Mus musculus Neuronal PAS domain-containing protein 3 (Npas3)

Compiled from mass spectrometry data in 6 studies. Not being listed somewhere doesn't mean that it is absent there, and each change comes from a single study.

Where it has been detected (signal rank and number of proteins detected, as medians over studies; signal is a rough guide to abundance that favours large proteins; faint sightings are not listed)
• quadriceps muscle	rank 110 of 3100 (1 study)
• astrocytes	rank 3300 of 6800 (2 studies, 3000 to 3700)
• spinal cord stem cell cultures	rank 3900 of 7700 (1 study)
• spinal cord neural stem cells	rank 3600 of 5400 (1 study)
• hippocampal neurons	rank 5100 of 8000 (1 study)

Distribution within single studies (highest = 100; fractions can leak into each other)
• fractions of neural stem cells: nucleus 100, whole 52, cytosol 28

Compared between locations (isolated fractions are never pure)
• nucleus vs whole cell input [mouse neural stem cells]: 1.8x higher (n=4)
• nucleus vs cytosol [mouse neural stem cells]: 3.4x higher (n=4)